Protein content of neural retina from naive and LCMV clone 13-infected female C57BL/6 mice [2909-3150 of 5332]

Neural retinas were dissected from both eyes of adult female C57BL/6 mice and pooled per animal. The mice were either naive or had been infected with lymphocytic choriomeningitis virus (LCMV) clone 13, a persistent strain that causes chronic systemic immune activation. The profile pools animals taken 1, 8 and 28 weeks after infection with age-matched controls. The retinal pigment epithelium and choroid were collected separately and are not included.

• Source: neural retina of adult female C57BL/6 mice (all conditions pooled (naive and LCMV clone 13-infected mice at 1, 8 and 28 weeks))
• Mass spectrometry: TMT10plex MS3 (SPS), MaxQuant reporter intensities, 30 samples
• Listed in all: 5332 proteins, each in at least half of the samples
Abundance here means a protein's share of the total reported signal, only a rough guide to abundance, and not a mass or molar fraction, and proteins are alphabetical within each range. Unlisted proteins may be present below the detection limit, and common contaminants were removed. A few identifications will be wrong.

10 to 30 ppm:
Acbd6 (Acyl-CoA-binding domain-containing protein 6) [Q9D061]; Acp6 (Lysophosphatidic acid phosphatase type 6) [Q8BP40]; Adrm1 (Proteasomal ubiquitin receptor ADRM1) [Q9JKV1]; Ahi1 (Jouberin) [Q8K3E5]; Akap8l (A-kinase anchor protein 8-like) [Q9R0L7]; Aldob (Fructose-bisphosphate aldolase B) [Q91Y97]; Alg10b (Dol-P-Glc:Glc(2)Man(9)GlcNAc(2)-PP-Dol alpha-1,2-glucosyltransferase) [Q3UGP8]; Ankfy1 (Rabankyrin-5) [Q810B6]; Anxa11 (Annexin A11) [P97384]; Ap3s2 (AP-3 complex subunit sigma-2) [Q8BSZ2]; Aplp2 (Amyloid beta precursor like protein 2) [Q06335]; Arhgap44 (Rho GTPase-activating protein 44) [Q5SSM3].
Arhgef12 (Rho guanine nucleotide exchange factor 12) [Q8R4H2]; Arpc5l (Actin-related protein 2/3 complex subunit 5-like protein) [Q9D898]; Arsb (Arylsulfatase B) [P50429]; Asns (Asparagine synthetase [glutamine-hydrolyzing]) [Q61024]; Atl3 (Atlastin-3) [Q91YH5]; Atp6ap1 (V-type proton ATPase subunit S1) [Q9R1Q9]; Bcl2l13 (Bcl-2-like protein 13) [P59017]; Birc6 (Dual E2 ubiquitin-conjugating enzyme/E3 ubiquitin-protein ligase BIRC6) [O88738]; Bles03 (UPF0696 protein C11orf68 homolog) [Q8VD62]; Bnip3 (BCL2/adenovirus E1B 19 kDa protein-interacting protein 3) [O55003]; Brd4 (Bromodomain-containing protein 4) [Q9ESU6]; Bri3bp (BRI3-binding protein) [Q8BXV2].
Camlg (Guided entry of tail-anchored proteins factor CAMLG) [P49070]; Carhsp1 (Calcium-regulated heat stable protein 1) [Q9CR86]; Ccdc51 (Mitochondrial potassium channel) [Q3URS9]; Ccdc6 (Coiled-coil domain-containing protein 6) [D3YZP9]; Ccdc88a (Girdin) [Q5SNZ0]; Ccdc9 (Coiled-coil domain-containing protein 9) [Q8VC31]; Ccnk (Cyclin-K) [O88874]; Cdc16 (Cell division cycle protein 16 homolog) [Q8R349]; Cdk13 (Cyclin-dependent kinase 13) [Q69ZA1]; Celf1 (CUGBP Elav-like family member 1) [P28659]; Celf4 (CUGBP Elav-like family member 4) [Q7TSY6]; Cep170 (Centrosomal protein of 170 kDa) [Q6A065].
Chmp6 (Charged multivesicular body protein 6) [P0C0A3]; Clic4 (Chloride intracellular channel protein 4) [Q9QYB1]; Clstn1 (Calsyntenin-1) [Q9EPL2]; Cntn4 (Contactin-4) [Q69Z26]; Coasy (Bifunctional coenzyme A synthase) [Q9DBL7]; Comtd1 (Catechol O-methyltransferase domain-containing protein 1) [Q8BIG7]; Crat (Carnitine O-acetyltransferase) [P47934]; Cryba4 (Beta-crystallin A4) [Q9JJV0]; Csk (Tyrosine-protein kinase CSK) [P41241]; Ctsz (Cathepsin Z) [Q9WUU7]; Cwc27 (Spliceosome-associated protein CWC27 homolog) [Q3TKY6]; Cyfip1 (Cytoplasmic FMR1-interacting protein 1) [Q7TMB8].
Cygb (Cytoglobin) [Q9CX80]; Dcaf1 (DDB1- and CUL4-associated factor 1) [Q80TR8]; Des (Desmin) [P31001]; Dhodh (Dihydroorotate dehydrogenase (quinone), mitochondrial) [O35435]; Dhx36 (ATP-dependent DNA/RNA helicase DHX36) [Q8VHK9]; Dkk3 (Dickkopf-related protein 3) [Q9QUN9]; Dnajb12 (DnaJ homolog subfamily B member 12) [Q9QYI4]; Dock7 (Dedicator of cytokinesis protein 7) [Q8R1A4]; Drap1 (Dr1-associated corepressor) [Q9D6N5]; Dtymk (Thymidylate kinase) [P97930]; Eef1e1 (Eukaryotic translation elongation factor 1 epsilon-1) [Q9D1M4]; Efnb1 (Ephrin-B1) [P52795].
Ehbp1 (EH domain-binding protein 1) [Q69ZW3]; Eipr1 (EARP and GARP complex-interacting protein 1) [Q8K0G5]; Elac2 (Zinc phosphodiesterase ELAC protein 2) [Q80Y81]; Elfn2 (Protein phosphatase 1 regulatory subunit 29) [Q68FM6]; Eloa (Elongin-A) [Q8CB77]; Exoc1 (Exocyst complex component 1) [Q8R3S6]; Exoc2 (Exocyst complex component 2) [Q9D4H1]; Exoc5 (Exocyst complex component 5) [Q3TPX4]; Exosc3 (Exosome complex component RRP40) [Q7TQK4]; Fam107b (Protein FAM107B) [Q3TGF2]; Fam32a (Protein FAM32A) [Q9CR80]; Fga (Fibrinogen alpha chain) [E9PV24].
Fhip2a (FHF complex subunit HOOK interacting protein 2A) [Q8CDM8]; Flad1 (FAD synthase) [Q8R123]; Foxk1 (Forkhead box protein K1) [P42128]; Fscn2 (Fascin-2) [Q32M02]; Fxr2 (RNA-binding protein FXR2) [Q9WVR4]; Gaa (Lysosomal alpha-glucosidase) [P70699]; Gabrg2 (Gamma-aminobutyric acid receptor subunit gamma-2) [P22723]; Ggt1 (Glutathione hydrolase 1 proenzyme) [Q60928]; Glra3 (Glycine receptor subunit alpha-3) [Q91XP5]; Gmeb1 (Glucocorticoid modulatory element-binding protein 1) [Q9JL60]; Gnl3 (Guanine nucleotide-binding protein-like 3) [Q8CI11]; Gpsm2 (G-protein-signaling modulator 2) [Q8VDU0].
Grm2 (Metabotropic glutamate receptor 2) [Q14BI2]; Gstm7 (Glutathione S-transferase Mu 7) [Q80W21]; Gtf2e2 (General transcription factor IIE subunit 2) [Q9D902]; Gulp1 (PTB domain-containing engulfment adapter protein 1) [Q8K2A1]; Hectd1 (E3 ubiquitin-protein ligase HECTD1) [Q69ZR2]; Heph (Hephaestin) [Q9Z0Z4]; Hras (GTPase HRas) [Q61411]; Icam1 (Intercellular adhesion molecule 1) [P13597]; Ift22 (Intraflagellar transport protein 22 homolog) [Q9DAI2]; Igbp1 (Immunoglobulin-binding protein 1) [Q61249]; Ilk (Scaffold protein ILK) [O55222]; Inpp5k (Inositol polyphosphate 5-phosphatase K) [Q8C5L6].
Isoc2a (Isochorismatase domain-containing protein 2A) [P85094]; Itsn2 (Intersectin-2) [Q9Z0R6]; Kdm2a (Lysine-specific demethylase 2A) [P59997]; Kiaa1549 (UPF0606 protein KIAA1549) [Q68FD9]; Kif3a (Kinesin-like protein KIF3A) [P28741]; Lig3 (DNA ligase 3) [P97386]; Llgl1 (Lethal(2) giant larvae protein homolog 1) [Q80Y17]; Lrrc40 (Leucine-rich repeat-containing protein 40) [Q9CRC8]; Lrrc8a (Volume-regulated anion channel subunit LRRC8A) [Q80WG5]; Lsm12 (Protein LSM12) [Q9D0R8]; Lzic (Protein LZIC) [Q8K3C3]; Maip1 (m-AAA protease-interacting protein 1, mitochondrial) [Q8BHE8].
Map2k4 (Dual specificity mitogen-activated protein kinase kinase 4) [P47809]; Mcee (Methylmalonyl-CoA epimerase, mitochondrial) [Q9D1I5]; Mdga2 (MAM domain-containing glycosylphosphatidylinositol anchor protein 2) [P60755]; Mdp1 (Magnesium-dependent phosphatase 1) [Q9D967]; Mepce (7SK snRNA methylphosphate capping enzyme) [Q8K3A9]; Mettl14 (N(6)-adenosine-methyltransferase non-catalytic subunit METTL14) [Q3UIK4]; Mettl16 (RNA N(6)-adenosine-methyltransferase METTL16) [Q9CQG2]; Mlst8 (Target of rapamycin complex subunit LST8) [Q9DCJ1]; Mms19 (MMS19 nucleotide excision repair protein homolog) [Q9D071]; Mrpl19 (Large ribosomal subunit protein bL19m) [Q9D338]; Mtcl1 (Microtubule cross-linking factor 1) [Q3UHU5]; Mtco1 (Cytochrome c oxidase subunit 1) [P00397].
Mtmr9 (Myotubularin-related protein 9) [Q9Z2D0]; Mug1/Mug2 (Murinoglobulin-1) [P28665]; Myl11 (Myosin regulatory light chain 11) [P97457]; Naa10 (N-alpha-acetyltransferase 10) [Q9QY36]; Nck1 (SH2/SH3 adapter protein Nck1) [Q99M51]; Ncs1 (Neuronal calcium sensor 1) [Q8BNY6]; Nelfcd (Negative elongation factor D) [Q922L6]; Ngly1 (Peptide-N(4)-(N-acetyl-beta-glucosaminyl)asparagine amidase) [Q9JI78]; Nisch (Nischarin) [Q80TM9]; Nt5c (5'(3')-deoxyribonucleotidase, cytosolic type) [Q9JM14]; Nudt4 (Diphosphoinositol polyphosphate phosphohydrolase 2) [Q8R2U6]; Nudt9 (ADP-ribose pyrophosphatase, mitochondrial) [Q8BVU5].
Nufip2 (FMR1-interacting protein NUFIP2) [Q5F2E7]; Nup35 (Nucleoporin NUP35) [Q8R4R6]; Nxnl2 (Nucleoredoxin-like protein 2) [Q9D531]; Ocrl (Inositol polyphosphate 5-phosphatase OCRL) [Q6NVF0]; Osbpl1a (Oxysterol-binding protein-related protein 1) [Q91XL9]; Osbpl2 (Oxysterol-binding protein-related protein 2) [Q8BX94]; Osbpl6 (Oxysterol-binding protein-related protein 6) [Q8BXR9]; Osbpl8 (Oxysterol-binding protein-related protein 8) [B9EJ86]; Pafah1b2 (Platelet-activating factor acetylhydrolase IB subunit alpha2) [Q61206]; Pak1 (Serine/threonine-protein kinase PAK 1) [O88643]; Pcp2 (Purkinje cell protein 2) [P12660]; Pcp4 (Calmodulin regulator protein PCP4) [P63054].
Pcyox1l (Prenylcysteine oxidase 1-like) [Q8C7K6]; Phax (Phosphorylated adapter RNA export protein) [Q9JJT9]; Phip (PH-interacting protein) [Q8VDD9]; Phyhip (Phytanoyl-CoA hydroxylase-interacting protein) [Q8K0S0]; Pigs (GPI-anchor transamidase component PIGS) [Q6PD26]; Pik3c3 (Phosphatidylinositol 3-kinase catalytic subunit type 3) [Q6PF93]; Pik3r4 (Phosphoinositide 3-kinase regulatory subunit 4) [Q8VD65]; Plscr1 (Phospholipid scramblase 1) [Q9JJ00]; Pltp (Phospholipid transfer protein) [P55065]; Plxnb1 (Plexin-B1) [Q8CJH3]; Pnpla8 (Calcium-independent phospholipase A2-gamma) [Q8K1N1]; Pnpt1 (Polyribonucleotide nucleotidyltransferase 1, mitochondrial) [Q8K1R3].
Podxl (Podocalyxin) [Q9R0M4]; Pold2 (DNA polymerase delta subunit 2) [O35654]; Pold3 (DNA polymerase delta subunit 3) [Q9EQ28]; Poldip2 (Polymerase delta-interacting protein 2) [Q91VA6]; Polr2c (DNA-directed RNA polymerase II subunit RPB3) [P97760]; Polr2e (DNA-directed RNA polymerases I, II, and III subunit RPABC1) [Q80UW8]; Ppp2r2d (Serine/threonine-protein phosphatase 2A 55 kDa regulatory subunit B delta isoform) [Q925E7]; Ppp4r2 (Serine/threonine-protein phosphatase 4 regulatory subunit 2) [Q0VGB7]; Prkar1b (cAMP-dependent protein kinase type I-beta regulatory subunit) [P12849]; Prox1 (Prospero homeobox protein 1) [P48437]; Prune1 (Exopolyphosphatase PRUNE1) [Q8BIW1]; Ptdss2 (Phosphatidylserine synthase 2) [Q9Z1X2].
Ptpn1 (Tyrosine-protein phosphatase non-receptor type 1) [P35821]; Q80X32 (UPF0461 protein C5orf24 homolog); Rab11fip5 (Rab11 family-interacting protein 5) [Q8R361]; Rab27b (Ras-related protein Rab-27B) [Q99P58]; Ranbp9 (Ran-binding protein 9) [P69566]; Rasa3 (Ras GTPase-activating protein 3) [Q60790]; Rcor3 (REST corepressor 3) [Q6PGA0]; Rdh10 (Retinol dehydrogenase 10) [Q8VCH7]; Rfc1 (Replication factor C subunit 1) [P35601]; Rfk (Riboflavin kinase) [Q8CFV9]; Rhpn2 (Rhophilin-2) [Q8BWR8]; Ring1 (E3 ubiquitin-protein ligase RING1) [O35730].
Rnf114 (E3 ubiquitin-protein ligase RNF114) [Q9ET26]; Rnf7 (RING-box protein 2) [Q9WTZ1]; Rpl22l1 (Ribosomal protein eL22-like 1) [Q9D7S7]; Rps19bp1 (Active regulator of SIRT1) [Q8C6B9]; Rps27 (Small ribosomal subunit protein eS27) [Q6ZWU9]; Rps27l (Small ribosomal subunit protein eS27-like) [Q6ZWY3]; Rptor (Regulatory-associated protein of mTOR) [Q8K4Q0]; Rsrc2 (Arginine/serine-rich coiled-coil protein 2) [A2RTL5]; Rusf1 (RUS family member 1) [Q91W34]; Safb2 (Scaffold attachment factor B2) [Q80YR5]; Samd11 (Sterile alpha motif domain-containing protein 11) [Q1RNF8]; Sap30bp (SAP30-binding protein) [Q02614].
Sel1l (Protein sel-1 homolog 1) [Q9Z2G6]; Sf3a2 (Splicing factor 3A subunit 2) [Q62203]; Sgpl1 (Sphingosine-1-phosphate lyase 1) [Q8R0X7]; Slc25a46 (Mitochondrial outer membrane protein SLC25A46) [Q9CQS4]; Slc29a1 (Equilibrative nucleoside transporter 1) [Q9JIM1]; Slc4a8 (Electroneutral sodium bicarbonate exchanger 1) [Q8JZR6]; Slc6a13 (Sodium- and chloride-dependent GABA transporter 2) [P31649]; Slc8a3 (Sodium/calcium exchanger 3) [S4R2P9]; Smpd1 (Sphingomyelin phosphodiesterase) [Q04519]; Snrpf (Small nuclear ribonucleoprotein F) [P62307]; Sorbs1 (Sorbin and SH3 domain-containing protein 1) [Q62417]; Spats2 (Spermatogenesis-associated serine-rich protein 2) [Q8K1N4].
Spg7 (Mitochondrial inner membrane m-AAA protease component paraplegin) [Q3ULF4]; Srek1 (Splicing regulatory glutamine/lysine-rich protein 1) [Q8BZX4]; Srsf9 (Serine/arginine-rich splicing factor 9) [Q9D0B0]; Stam2 (Signal transducing adapter molecule 2) [O88811]; Strip1 (Striatin-interacting protein 1) [Q8C079]; Svop (Synaptic vesicle 2-related protein) [Q8BFT9]; Tapt1 (Transmembrane anterior posterior transformation protein 1) [Q4VBD2]; Tax1bp1 (Tax1-binding protein 1 homolog) [Q3UKC1]; Tbc1d10b (TBC1 domain family member 10B) [Q8BHL3]; Tbc1d17 (TBC1 domain family member 17) [Q8BYH7]; Thsd7a (Thrombospondin type-1 domain-containing protein 7A) [Q69ZU6]; Trappc9 (Trafficking protein particle complex subunit 9) [Q3U0M1].
Trio (Triple functional domain protein) [Q0KL02]; Tst (Thiosulfate sulfurtransferase) [P52196]; Ttc1 (Tetratricopeptide repeat protein 1) [Q91Z38]; Tubg2/Tubg1 (Tubulin gamma-2 chain) [Q8VCK3]; Txnrd2 (Thioredoxin reductase 2, mitochondrial) [Q9JLT4]; Ube2h (Ubiquitin-conjugating enzyme E2 H) [P62257]; Ube4a (Ubiquitin conjugation factor E4 A) [E9Q735]; Ubr5 (E3 ubiquitin-protein ligase UBR5) [Q80TP3]; Uqcc2 (Ubiquinol-cytochrome c reductase complex assembly factor 2) [Q9CQY6]; Vamp4 (Vesicle-associated membrane protein 4) [O70480]; Vipas39 (Spermatogenesis-defective protein 39 homolog) [Q8BGQ1]; Vma21 (Vacuolar ATPase assembly integral membrane protein Vma21) [Q78T54].
Vps28 (Vacuolar protein sorting-associated protein 28 homolog) [Q9D1C8]; Vps51 (Vacuolar protein sorting-associated protein 51 homolog) [Q3UVL4]; Wars2 (Tryptophan--tRNA ligase, mitochondrial) [Q9CYK1]; Wbp4 (WW domain-binding protein 4) [Q61048]; Wdr12 (Ribosome biogenesis protein WDR12) [Q9JJA4]; Wdr13 (WD repeat-containing protein 13) [Q91V09]; Wdr44 (WD repeat-containing protein 44) [Q6NVE8]; Wdr54 (WD repeat-containing protein 54) [Q9R0D8]; Wipf2 (WAS/WASL-interacting protein family member 2) [Q6PEV3]; Xrcc5 (X-ray repair cross-complementing protein 5) [P27641]; Yeats4 (YEATS domain-containing protein 4) [Q9CR11]; Zc2hc1a (Zinc finger C2HC domain-containing protein 1A) [Q8BJH1].
Zfyve1 (Zinc finger FYVE domain-containing protein 1) [Q810J8]; Znf830 (Zinc finger protein 830) [Q8R1N0].